# TMEM132D, Transmembrane protein 132D, Homo sapiens

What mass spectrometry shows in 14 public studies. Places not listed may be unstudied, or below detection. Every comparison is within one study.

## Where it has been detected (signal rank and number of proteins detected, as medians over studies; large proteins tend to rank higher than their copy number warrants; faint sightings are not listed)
cerebrospinal fluid; no. 480 of 1100 (11 studies, middle half 400 to 740)
BeWo b30 cells; no. 1700 of 3400 (1 study)
prefrontal cortex; no. 3500 of 8500 (1 study)

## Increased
human NCI-H1944 lung adenocarcinoma cells; IFN-γ (48 h) vs no IFN-γ, both with PTP4A1 siRNA: 1.3× (n=3)